**recD2 (ATP-dependent RecD-like DNA helicase), Staphylococcus aureus [Q2FXV8]**

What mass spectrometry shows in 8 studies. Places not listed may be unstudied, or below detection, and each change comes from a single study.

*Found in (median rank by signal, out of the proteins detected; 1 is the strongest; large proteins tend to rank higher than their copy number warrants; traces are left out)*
- cultured cells  #1000 of 1600 (7 studies, 830 to 1100)

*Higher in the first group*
- growth in milk vs growth on BHI [Staphylococcus aureus JE2 (MRSA) cultures grown on agar]: 1.9x (n=5)
- growth in milk vs growth on bovine serum [Staphylococcus aureus JE2 (MRSA) cultures grown on agar]: 1.7x (n=5)